**Synthesis of cytochrome C oxidase 2 (SCO2), Sus scrofa**

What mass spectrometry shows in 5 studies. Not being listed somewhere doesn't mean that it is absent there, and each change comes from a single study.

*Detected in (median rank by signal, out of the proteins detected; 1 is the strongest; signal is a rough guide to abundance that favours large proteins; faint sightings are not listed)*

* sperm | rank 490 of 1700 (1 study)
* sperm | rank 1100 of 1800 (1 study)
* jejunum | rank 2400 of 3500 (1 study)
* anterior pituitary cells | rank 3300 of 6400 (1 study)
* pancreatic ductal organoids | rank 5200 of 8300 (1 study)